Man-beta1-4-GlcNAc

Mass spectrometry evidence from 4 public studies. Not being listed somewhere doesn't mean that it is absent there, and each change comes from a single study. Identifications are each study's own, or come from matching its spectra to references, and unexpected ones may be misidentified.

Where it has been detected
• larva (Danio rerio) — 1 study
• fibroblasts (Homo sapiens) — 1 study
• skeletal muscle (Mus musculus) — 1 study
• soft tissue sarcoma (Mus musculus) — 1 study
• bone marrow-derived macrophages (Mus musculus) — 1 study

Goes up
• bone marrow-derived macrophages from mice, cultured with L929-conditioned medium | JX06 vs no JX06, both LPS-primed and ATP-stimulated | 1.5-fold (n=4)

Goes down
• bone marrow-derived macrophages from mice, cultured with L929-conditioned medium | LPS priming and ATP stimulation vs untreated | 3-fold (n=4)
• cultured human fibroblasts from patients | 5 days low serum vs standard culture, control fibroblasts | 15-fold (n=7)